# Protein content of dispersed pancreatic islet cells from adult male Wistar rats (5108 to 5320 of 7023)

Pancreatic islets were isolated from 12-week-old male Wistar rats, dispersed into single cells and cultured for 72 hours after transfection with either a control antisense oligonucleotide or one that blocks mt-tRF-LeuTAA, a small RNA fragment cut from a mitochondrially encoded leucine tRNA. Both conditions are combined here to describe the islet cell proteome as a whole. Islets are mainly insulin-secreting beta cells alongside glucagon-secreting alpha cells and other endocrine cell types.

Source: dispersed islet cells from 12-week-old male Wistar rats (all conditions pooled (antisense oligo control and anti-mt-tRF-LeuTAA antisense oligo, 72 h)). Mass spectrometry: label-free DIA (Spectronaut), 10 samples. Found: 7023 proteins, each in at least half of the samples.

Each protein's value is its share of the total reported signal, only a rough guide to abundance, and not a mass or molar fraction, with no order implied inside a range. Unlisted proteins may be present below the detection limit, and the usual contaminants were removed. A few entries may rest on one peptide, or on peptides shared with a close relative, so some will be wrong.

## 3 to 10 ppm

| Gene | Protein name |
| --- | --- |
| AABR07011733.1 | LINE-1 retrotransposable element ORF1 protein |
| Aagab | Alpha- and gamma-adaptin-binding protein p34 |
| Abhd5 | 1-acylglycerol-3-phosphate O-acyltransferase ABHD5 |
| Acot13 | Acyl-CoA thioesterase 13 |
| Adhfe1 | Hydroxyacid-oxoacid transhydrogenase, mitochondrial |
| Adprm | Manganese-dependent ADP-ribose/CDP-alcohol diphosphatase |
| Aktip | AKT-interacting protein |
| Alkbh7 | AlkB homolog 7 |
| Amotl1 | Angiomotin-like 1 |
| Ankmy2 | Ankyrin repeat and MYND domain-containing 2 |
| Ankrd46 | Ankyrin repeat domain-containing protein 46 |
| Apba3 | Amyloid-beta A4 precursor protein-binding family A member 3 |
| Armc4 | Armadillo repeat-containing 4 |
| Armcx2 | Armadillo repeat-containing, X-linked 2 |
| B0BNC9 | Quinone oxidoreductase-like protein 2 |
| B3galt2 | Hexosyltransferase |
| Bcap29 | B-cell receptor-associated protein |
| Bcl10 | B-cell lymphoma/leukemia 10 |
| Bend7 | BEN domain-containing 7 |
| C1r | Complement subcomponent C1r |
| Cadm2 | Cell adhesion molecule 2 |
| Ccdc149 | Coiled-coil domain-containing 149 |
| Cd68 | Cd68 molecule |
| Cdc40 | Cell division cycle 40 |
| Cdh4 | Cadherin-4 |
| Cdk13 | Cyclin-dependent kinase 13 |
| Cebpb | CCAAT/enhancer-binding protein beta |
| Clk3 | Dual specificity protein kinase CLK3 |
| Cmc2 | COX assembly mitochondrial protein |
| Comtd1 | Catechol-O-methyltransferase domain containing 1 (Predicted), isoform CRA_a |
| Cpeb2 | Cytoplasmic polyadenylation element-binding protein 2 |
| Crebbp | Histone lysine acetyltransferase CREBBP |
| Dcn | Decorin |
| Dcun1d5 | DCN1-like protein 5 |
| Ddx24 | RNA helicase |
| Dhx38 | RNA helicase |
| Eif1ad | Probable RNA-binding protein EIF1AD |
| Entpd2 | Ectonucleoside triphosphate diphosphohydrolase 2 |
| F3 | Tissue factor |
| F9 | Coagulation factor IX |
| Faim | Fas apoptotic inhibitory molecule 1 |
| Fam107b | Protein FAM107B |
| Fam171a1 | Family with sequence similarity 171, member A1 |
| Fam20c | FAM20C |
| Fam83g | Family with sequence similarity 83, member G |
| Fblim1 | Filamin binding LIM protein 1, isoform CRA_a |
| Fbln1 | Fibulin-1 |
| Fem1a | Protein fem-1 homolog A |
| Fhl3 | Four and a half LIM domains 3 |
| G6pc3 | Glucose-6-phosphatase 3 |
| Gan | Giant axonal neuropathy (Predicted) |
| Gatb | Glutamyl-tRNA(Gln) amidotransferase subunit B, mitochondrial |
| Gdap2 | Ganglioside-induced differentiation-associated-protein 2 |
| Ggt5 | Glutathione hydrolase 5 proenzyme |
| Gle1 | mRNA export factor GLE1 |
| Gpn3 | GPN-loop GTPase 3 |
| Gpx4 | Phospholipid hydroperoxide glutathione peroxidase |
| Gramd1c | GRAM domain containing 1C (Predicted), isoform CRA_b |
| Gtf3c5 | General transcription factor IIIC subunit 5 |
| Gzmbl3 | Granzyme B-like 3 |
| Hba-a2 | Globin c2 |
| Helz2 | Helicase with zinc finger 2 |
| Hgh1 | Protein HGH1 homolog |
| Hk2 | Hexokinase-2 |
| Hpf1 | Histone PARylation factor 1 |
| Hsd17b11 | Estradiol 17-beta-dehydrogenase 11 |
| Htra3 | Serine protease HTRA3 |
| Ift74 | Intraflagellar transport 74 |
| Igf2 | Insulin-like growth factor 2 |
| Ints8 | Integrator complex subunit 8 |
| Ipo11 | Importin 11 |
| Iqgap2 | IQ motif-containing GTPase-activating protein 2 |
| Ivns1abp | Influenza virus NS1A binding protein (Predicted), isoform CRA_b |
| Kat7 | Histone acetyltransferase KAT7 |
| Kdelr2 | ER lumen protein-retaining receptor 2 |
| Khk | Ketohexokinase |
| Kifbp | KIF-binding protein |
| Krr1 | KRR1 small subunit processome component |
| Kyat3 | Kynurenine--oxoglutarate transaminase 3 |
| Lage3 | L antigen family, member 3 |
| Lamtor4 | Late endosomal/lysosomal adaptor and MAPK and MTOR activator 4 |
| Lmbrd1 | Lysosomal cobalamin transport escort protein LMBD1 |
| LOC100910540 | RNA methyltransferase |
| Map1lc3a | Microtubule-associated protein 1 light chain 3 alpha |
| Map4k5 | Mitogen-activated protein kinase kinase kinase kinase 5 |
| Mea1 | Male-enhanced antigen 1 |
| Med1 | Mediator of RNA polymerase II transcription subunit 1 |
| Med10 | Mediator of RNA polymerase II transcription subunit 10 |
| Mettl14 | Methyltransferase-like 14 |
| Micu3 | Calcium uptake protein 3, mitochondrial |
| Mitd1 | MIT domain-containing protein 1 |
| Mkln1 | Muskelin |
| Mkrn2 | Probable E3 ubiquitin-protein ligase makorin-2 |
| Mmtag2 | Multiple myeloma tumor-associated protein 2 homolog |
| Mrpl2 | Large ribosomal subunit protein uL2m |
| Mrpl54 | Mitochondrial ribosomal protein L54 |
| Mrps12 | Mitochondrial ribosomal protein S12 |
| Mrps2 | Mitochondrial ribosomal protein S2 |
| Mtrf1 | Mitochondrial translation release factor 1 |
| Myadm | Myeloid-associated differentiation marker |
| Myo10 | Unconventional myosin-X |
| Nacc1 | Nucleus accumbens-associated protein 1 |
| Naprt | Nicotinate phosphoribosyltransferase |
| Nbr1 | Next to BRCA1 gene 1 protein |
| Nfic | Nuclear factor 1 |
| Nol11 | Nucleolar protein 11 |
| Nrbf2 | Nuclear receptor-binding factor 2 |
| Nrf1 | Nrf1 protein |
| Nsa2 | Ribosome biogenesis protein NSA2 homolog |
| Nsd3 | Nuclear receptor-binding SET domain protein 3 |
| Nsmaf | Neutral sphingomyelinase activation-associated factor |
| Oasl2 | 2'-5'-oligoadenylate synthase-like protein 2 |
| Osbpl2 | Oxysterol-binding protein |
| Patl1 | Protein PAT1 homolog 1 |
| Pbx1 | PBX homeobox 1 |
| Pctp | Phosphatidylcholine transfer protein |
| Pcyox1l | Pcyox1l protein |
| Pdcl | Phosducin-like protein |
| Pdzd11 | PDZ domain-containing 11 |
| Pgcka1 | PDCD10 and GCKIII kinases-associated protein 1 |
| Phf10 | PHD finger protein 10 |
| Pik3r1 | Phosphatidylinositol 3-kinase 85 kDa regulatory subunit alpha |
| Pip5k1c | Phosphatidylinositol 4-phosphate 5-kinase type-1 gamma |
| Pja1 | Praja ring finger ubiquitin ligase 1 |
| Pja2 | E3 ubiquitin-protein ligase Praja-2 |
| Pla2g6 | 85/88 kDa calcium-independent phospholipase A2 |
| Plekha5 | Pleckstrin homology domain-containing A5 |
| Plpp5 | Phospholipid phosphatase 5 |
| Polr1b | DNA-directed RNA polymerase I subunit RPA2 |
| Polr2j | Polymerase (RNA) II (DNA directed) polypeptide J (Predicted) |
| Polr3a | DNA-directed RNA polymerase subunit |
| Pomt1 | Protein O-mannosyl-transferase 1 |
| Ppil2 | Peptidylprolyl isomerase (Cyclophilin)-like 2 |
| Prkcd | Protein kinase C delta type |
| Prps2 | Ribose-phosphate pyrophosphokinase 2 |
| Psen1 | Presenilin-1 |
| Psme3 | Proteaseome (Prosome, macropain) 28 subunit, 3 |
| Ptdss1 | Phosphatidylserine synthase 1 |
| Ptgr1 | Prostaglandin reductase 1 |
| Rab43 | Ras-related protein Rab-43 |
| Rabggtb | Geranylgeranyl transferase type-2 subunit beta |
| Rbfa | RCG20569, isoform CRA_b |
| Rbm12b | RNA-binding motif protein 12B |
| Rcor3 | REST corepressor 3 |
| RGD1305938 | Similar to expressed sequence AW549877 (Predicted) |
| RGD1311345 | Queuosine salvage protein |
| RGD1559896 | Similar to RIKEN cDNA 2310022B05 |
| RGD1564804 | Similar to chromosome 1 open reading frame 50 |
| Rif1 | Replication timing regulatory factor 1 |
| Rimbp2 | RIMS-binding protein 2 |
| Rims3 | Regulating synaptic membrane exocytosis 3, isoform CRA_a |
| Rnf121 | Ring finger protein 121 |
| Rpf2 | Ribosome production factor 2 homolog |
| Rsrc1 | Serine/Arginine-related protein 53 |
| Rundc1 | RUN domain-containing 1 |
| Scaf11 | SR-related CTD-associated factor 11 |
| Scap | Sterol regulatory element-binding protein cleavage-activating protein |
| Sde2 | UBL fusion protein SDE2 |
| Sec14l1 | SEC14-like lipid-binding 1 |
| Selenbp1 | Methanethiol oxidase |
| Selenoi | Selenoprotein I |
| Selenok | Selenoprotein K |
| Sike1 | Suppressor of IKBKE 1 |
| Sirt3 | NAD-dependent protein deacetylase |
| Slc24a2 | Sodium/potassium/calcium exchanger 2 |
| Slc2a13 | Proton myo-inositol cotransporter |
| Slc30a1 | Proton-coupled zinc antiporter SLC30A1 |
| Slc30a6 | Slc30a6 protein |
| Slc39a10 | Solute carrier family 39 (Zinc transporter), member 10 (Predicted), isoform CRA_a |
| Slc6a17 | Sodium-dependent neutral amino acid transporter SLC6A17 |
| Slc9a1 | Sodium/hydrogen exchanger 1 |
| Sorbs3 | Sorbin and SH3 domain containing 3, isoform CRA_b |
| Spire1 | Spire homolog 1 (Drosophila) (Predicted), isoform CRA_b |
| Spns1 | Protein spinster homolog 1 |
| Sypl1 | Synaptophysin-like 1 |
| Taf12 | Transcription initiation factor TFIID subunit 12 |
| Tax1bp3 | Tax1-binding protein 3 |
| Tbc1d30 | TBC1 domain family, member 30 |
| Tbck | TBC1 domain-containing kinase |
| Tcaf1 | Similar to mKIAA0738 protein (Predicted), isoform CRA_a |
| Tdrd3 | Tudor domain-containing protein 3 |
| Timm10b | Mitochondrial import inner membrane translocase subunit Tim10 B |
| Tlcd1 | TLC domain-containing protein 1 |
| Tmed1 | Transmembrane emp24 domain-containing protein 1 |
| Tmem106a | Transmembrane protein 106A |
| Tmem14c | RCG44002, isoform CRA_a |
| Tmem160 | Transmembrane protein 160 |
| Tmem175 | Endosomal/lysosomal proton channel TMEM175 |
| Tmem181 | RGD1566403 protein |
| Tnip1 | RCG35421, isoform CRA_b |
| Tpbg | Trophoblast glycoprotein |
| Triobp | TRIO and F-actin-binding protein |
| Triqk | Triple QxxK/R motif-containing protein |
| Ttyh3 | Protein tweety homolog |
| Tusc2 | Tumor suppressor 2, mitochondrial calcium regulator |
| Ubr7 | Ubiquitin protein ligase E3 component n-recognin 7 |
| Uhrf2 | RING-type E3 ubiquitin transferase |
| Usp3 | Ubiquitinyl hydrolase 1 |
| Utp3 | Something about silencing protein 10 |
| Utp4 | Cirrhosis, autosomal recessive 1A (Human) |
| Uxt | Protein UXT |
| Vps33a | Vacuolar protein sorting-associated protein 33A |
| Wdr46 | BING4 protein |
| Wdr70 | WD repeat-containing protein 70 |
| Wdr75 | WD repeat domain 75 |
| Wwox | WW domain-containing oxidoreductase |
| Xaf1 | XIAP-associated factor 1 |
| Yif1a | Yip1-interacting factor homolog A, membrane-trafficking protein |
| Zdhhc20 | Palmitoyltransferase |
| Zdhhc21 | Palmitoyltransferase |
| Zfp593 | Zinc finger protein 593 |
| Zfp92 | ZFP92 zinc finger protein |
| Znrf2 | Zinc and ring finger 2 |